Title: RHTO_01440 (Glutamate decarboxylase) in Rhodotorula toruloides

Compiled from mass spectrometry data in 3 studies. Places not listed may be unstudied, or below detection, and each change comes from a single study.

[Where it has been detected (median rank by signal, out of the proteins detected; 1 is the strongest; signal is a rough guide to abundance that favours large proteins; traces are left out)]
- cultured cells — no. 550 of 2800 (3 studies, 330 to 1600)

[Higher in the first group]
- xylose vs glucose as sole carbon source, in Rhodotorula toruloides CBS 14 cells grown in batch bioreactor cultures under nitrogen limitation: 1.5-fold (n=3)
- 120 h stationary phase vs 48 h exponential phase, in Rhodotorula toruloides cells grown on xylose in batch bioreactors: 1.7-fold (n=3)
- 168 h late stationary phase vs 48 h exponential phase, in Rhodotorula toruloides cells grown on xylose in batch bioreactors: 1.6-fold (n=3)